# PE 16:0_22:2

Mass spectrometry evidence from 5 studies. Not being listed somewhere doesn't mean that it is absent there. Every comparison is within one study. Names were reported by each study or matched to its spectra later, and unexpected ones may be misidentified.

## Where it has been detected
• MDA-MB-231 cells (Homo sapiens) | 2 studies
• MCF-7 cells (Homo sapiens) | 1 study
• T-47D cells (Homo sapiens) | 1 study
• A549 cells (Homo sapiens) | 1 study
• bone marrow-derived macrophages (Mus musculus) | 1 study
• KPC cells (Mus musculus) | 1 study

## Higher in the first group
• TLR9 ligand (48 h) vs untreated — bone marrow-derived macrophages from male C57BL/6J mice — quantified only in TLR9 (n=4)
• TLR7 ligand (24 h) vs untreated — bone marrow-derived macrophages differentiated in culture from C57BL/6J mice — 1.6× (n=4)
• TLR9 ligand (24 h) vs untreated — bone marrow-derived macrophages differentiated in culture from C57BL/6J mice — 1.5× (n=4)
• TLR2 ligand (48 h) vs untreated — bone marrow-derived macrophages from C57BL/6J mice — 1.7× (n=4)
• TLR4 ligand (48 h) vs untreated — bone marrow-derived macrophages from C57BL/6J mice — 1.8× (n=4)
• TLR9 ligand (48 h) vs untreated — bone marrow-derived macrophages from C57BL/6J mice — 1.6× (n=4)
• TLR4 ligand (48 h) vs untreated, in MyD88 knockout — bone marrow-derived macrophages from C57BL/6J mice — 1.7× (n=4)

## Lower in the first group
• TLR3 ligand (24 h) vs untreated — bone marrow-derived macrophages differentiated in culture from C57BL/6J mice — quantified only in untreated 24 h (n=4)
• giredestrant plus palbociclib (7 days) vs DMSO — human MCF-7 breast cancer cells — 1.6× (n=4)